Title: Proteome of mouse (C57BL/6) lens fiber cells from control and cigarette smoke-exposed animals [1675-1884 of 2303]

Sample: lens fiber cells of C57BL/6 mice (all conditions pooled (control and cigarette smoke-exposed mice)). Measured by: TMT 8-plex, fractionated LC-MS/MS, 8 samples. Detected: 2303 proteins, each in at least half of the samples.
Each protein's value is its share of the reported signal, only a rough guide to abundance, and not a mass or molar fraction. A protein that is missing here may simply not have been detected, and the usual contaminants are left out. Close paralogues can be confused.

Pcyox1 [Q9CQF9]: 38 ppm; Pank4 [Q80YV4]: 38 ppm; Sntb2 [B7ZNU9]: 38 ppm; Nkiras2 [Q9CR56]: 38 ppm; Cdk6 [Q64261]: 38 ppm; Trim47 [Q8C0E3]: 38 ppm; Ndufb8 [Q9D6J5]: 38 ppm; Cdk5rap3 [Q99LM2]: 38 ppm; Fcsk [Q7TMC8]: 38 ppm; Pabpc4 [Q6PHQ9]: 37 ppm; Specc1 [Q5SXY1]: 37 ppm; Ptma [P26350]: 37 ppm; Pdap1 [Q3UHX2]: 37 ppm; Ints3 [Q7TPD0]: 37 ppm.
Urgcp [Q5NCI0]: 37 ppm; Fadd [Q61160]: 37 ppm; Tmem126a [Q9D8Y1]: 37 ppm; Mmachc [Q9CZD0]: 37 ppm; Ralb [Q9JIW9]: 37 ppm; Lnpk [Q7TQ95]: 37 ppm; Irf3 [P70671]: 37 ppm; Atp5pd [Q9DCX2]: 37 ppm; Abr [Q5SSL4]: 37 ppm; Rcn2 [Q8BP92]: 37 ppm; Commd6 [Q3V4B5]: 37 ppm; Pank2 [Q7M753]: 37 ppm; Rab3gap2 [E9QKE4]: 37 ppm; Nub1 [A0A0G2JGQ4]: 36 ppm.
Usp9y [F8VPU6]: 36 ppm; Rpl29 [P47915]: 36 ppm; Huwe1 [A2AFQ0]: 36 ppm; Hypk [Q9CR41]: 36 ppm; Unc119b [Q8C4B4]: 36 ppm; Snrpg [P62309]: 36 ppm; Tbc1d13 [Q8R3D1]: 36 ppm; Dpm3 [Q9D1Q4]: 36 ppm; Trappc11 [B2RXC1]: 36 ppm; Usp8 [A2AI52]: 36 ppm; Atp6v0d1 [P51863]: 36 ppm; Tomm34 [Q9CYG7]: 36 ppm; Rhoc [Q62159]: 36 ppm; Thnsl2 [Q80W22]: 36 ppm.
Relch [E9QM90]: 36 ppm; B9d2 [Q3UK10]: 36 ppm; Niban2 [Q8R1F1]: 36 ppm; Lss [Q8BLN5]: 36 ppm; Tpr [F6ZDS4]: 36 ppm; Prmt3 [Q922H1]: 35 ppm; Nudt12 [Q9DCN1]: 35 ppm; Dkk3 [Q9QUN9]: 35 ppm; Selenoo [Q9DBC0]: 35 ppm; Mtch1 [Q791T5]: 35 ppm; Cox7c [P17665]: 35 ppm; Ube3a [O08759]: 35 ppm; Bccip [Q9CWI3]: 35 ppm; Elmo2 [Q8BHL5]: 35 ppm.
Ilf3 [A0A1L1STE4]: 35 ppm; Lrrc40 [A0A0R4J0W6]: 35 ppm; Mettl13 [Q91YR5]: 35 ppm; Nubp2 [Q9R061]: 35 ppm; Psmg4 [P0C7N9]: 35 ppm; Cdc37l1 [Q9CZP7]: 35 ppm; Yod1 [Q8CB27]: 35 ppm; Nup205 [A0A0J9YUD5]: 35 ppm; Msto1 [D3YX87]: 35 ppm; Palld [Q9ET54]: 35 ppm; Dnmt3a [O88508]: 34 ppm; Rgl2 [Q61193]: 34 ppm; Clasp1 [A0A087WQ31]: 34 ppm; Cops7b [Q8BV13]: 34 ppm.
Mettl23 [A2AA28]: 34 ppm; Selenow [P63300]: 34 ppm; Cbx1 [P83917]: 34 ppm; Pfdn4 [Q3UWL8]: 34 ppm; Rab8b [P61028]: 34 ppm; Obp1a [Q9D3H2]: 34 ppm; Ap3b1 [Q9Z1T1]: 34 ppm; Rnf114 [Q9ET26]: 33 ppm; Cdc34 [Q8CFI2]: 33 ppm; Stk26 [Q99JT2]: 33 ppm; Lactb2 [Q99KR3]: 33 ppm; Pitrm1 [Q8K411]: 33 ppm; Ggact [Q923B0]: 33 ppm; Bles03 [Q8VD62]: 33 ppm.
Ppp2r5e [Q61151]: 33 ppm; Cdkn1b [P46414]: 33 ppm; Dnm3 [E9QLL2]: 33 ppm; Acad8 [A0A0R4J0P1]: 33 ppm; Ghitm [Q91VC9]: 33 ppm; Rpe [B2KGF0]: 33 ppm; Q5EBG8 (Uncharacterized protein C1orf50 homolog): 33 ppm; Ccdc22 [Q9JIG7]: 33 ppm; Eftud2 [A2AH85]: 32 ppm; Usp19 [Q3UJD6]: 32 ppm; Pkp4 [Q68FH0]: 32 ppm; Hexb [P20060]: 32 ppm; Prkci [Q62074]: 32 ppm; Ufsp2 [Q99K23]: 32 ppm.
Osbp2 [Q5QNQ6]: 32 ppm; Slc25a53 [A2AF28]: 32 ppm; Agfg1 [A0A087WR52]: 32 ppm; Asns [Q61024]: 32 ppm; Arhgap12 [S4R221]: 32 ppm; Eif4e2 [D3YUV9]: 32 ppm; Prune1 [Q8BIW1]: 32 ppm; Tent5c [Q5SSF7]: 32 ppm; Ndufa9 [Q9DC69]: 32 ppm; Mthfsl [L7N466]: 31 ppm; Bckdhb [Q6P3A8]: 31 ppm; Psip1 [Q99JF8]: 31 ppm; Rab8a [P55258]: 31 ppm; Gpn1 [Q8VCE2]: 31 ppm.
Jmjd7 [P0C872]: 31 ppm; Ktn1 [F8VQC7]: 31 ppm; Prkar2a [Q8K1M3]: 31 ppm; Strn [O55106]: 31 ppm; Hdac2 [A0A0R4J008]: 31 ppm; Commd9 [Q8K2Q0]: 31 ppm; Oxr1 [Q4KMM3]: 31 ppm; Top2b [Q64511]: 31 ppm; Dtymk [P97930]: 31 ppm; Por [P37040]: 31 ppm; Strn3 [Q9ERG2]: 30 ppm; Tcaf2 [Q921K8]: 30 ppm; Kpna1 [Q60960]: 30 ppm; Lrrc42 [Q8R2U7]: 30 ppm.
Usp10 [P52479]: 30 ppm; Ttc27 [Q8CD92]: 30 ppm; Nt5c2 [E9Q9M1]: 30 ppm; Vps51 [Q3UVL4]: 30 ppm; Ado [Q6PDY2]: 30 ppm; Parg [O88622]: 30 ppm; Gsdme [Q9Z2D3]: 30 ppm; Ptbp2 [Q91Z31]: 30 ppm; Ankrd44 [B2RXR6]: 30 ppm; Rab3b [Q9CZT8]: 30 ppm; Atp5mc3 [P56384]: 30 ppm; Zng1 [Q8VEH6]: 30 ppm; Tmx3 [Q8BXZ1]: 29 ppm; Skic3 [F8VPK0]: 29 ppm.
Vps41 [Q5KU39]: 29 ppm; Gstm6 [O35660]: 29 ppm; Ensa [P60840]: 29 ppm; Rasa1 [E9PYG6]: 29 ppm; Homer3 [Q99JP6]: 29 ppm; Trmt112 [Q9DCG9]: 29 ppm; Pik3c3 [Q6PF93]: 29 ppm; Hemk2 [Q6SKR2]: 29 ppm; Timm17a [Q9Z0V8]: 29 ppm; Lipt2 [Q9D009]: 29 ppm; Ctnna3 [Q65CL1]: 29 ppm; Naprt [Q8CC86]: 29 ppm; Ago3 [Q8CJF9]: 29 ppm; Limch1 [D3YU22]: 29 ppm.
Cutc [Q9D8X1]: 29 ppm; Rab3gap1 [A0A1D5RLG3]: 29 ppm; Tspan14 [Q8QZY6]: 28 ppm; L3hypdh [Q9CXA2]: 28 ppm; Ppp1ca [P62137]: 28 ppm; Mapk9 [Q9WTU6]: 28 ppm; Fam151b [D3YUE4]: 28 ppm; Fam98a [Q3TJZ6]: 28 ppm; Ncbp1 [Q3UYV9]: 28 ppm; Pik3r1 [P26450]: 28 ppm; Rbm8a [Q9CWZ3]: 28 ppm; Dpysl4 [A0A0R4J1N0]: 28 ppm; Epn1 [Q80VP1]: 28 ppm; Smap2 [Q7TN29]: 28 ppm.
Acot8 [P58137]: 28 ppm; Smyd2 [Q8R5A0]: 28 ppm; Vps26c [O35075]: 27 ppm; Pi4k2a [Q2TBE6]: 27 ppm; Aldh1l1 [Q8R0Y6]: 27 ppm; Rp2 [Q9EPK2]: 27 ppm; Sdk1 [Q3UH53]: 27 ppm; Skic8 [Q9ERF3]: 27 ppm; Magi3 [G5E8T6]: 27 ppm; Snrpn [P63163]: 27 ppm; Diaph1 [E9PV41]: 27 ppm; Vps33b [P59016]: 27 ppm; Ybx1 [P62960]: 27 ppm; Actr1b [Q8R5C5]: 27 ppm.
Lrrc58 [Q3UGP9]: 27 ppm; Anp32e [P97822]: 27 ppm; Vdac3 [J3QMG3]: 27 ppm; Mthfs [Q9D110]: 27 ppm; Hip1r [Q9JKY5]: 26 ppm; Rab32 [Q9CZE3]: 26 ppm; Stard7 [F7BBA2]: 26 ppm; Ccdc43 [E9Q2S9]: 26 ppm; Dapl1 [Q9D757]: 26 ppm; Crabp2 [P22935]: 26 ppm; Actl6a [Q9Z2N8]: 26 ppm; Aldh18a1 [Q9Z110]: 26 ppm; Urm1 [Q9D2P4]: 26 ppm; Aldh2 [P47738]: 26 ppm.
Hspb2 [Q99PR8]: 26 ppm; Exoc8 [Q6PGF7]: 26 ppm; Nt5dc2 [A0A2I3BR81]: 26 ppm; Gtpbp1 [O08582]: 26 ppm; Sdr39u1 [Q5M8N4]: 26 ppm; Q6PIU9 (Uncharacterized protein FLJ45252 homolog): 26 ppm; Twf2 [Q9Z0P5]: 26 ppm; Prkcsh [O08795]: 26 ppm; Tmlhe [Q91ZE0]: 26 ppm; C1qbp [Q8R5L1]: 25 ppm; Taf15 [Q8BQ46]: 25 ppm; Tigar [Q8BZA9]: 25 ppm; Pcbd2 [Q9CZL5]: 25 ppm; Cnot1 [Q6ZQ08]: 25 ppm.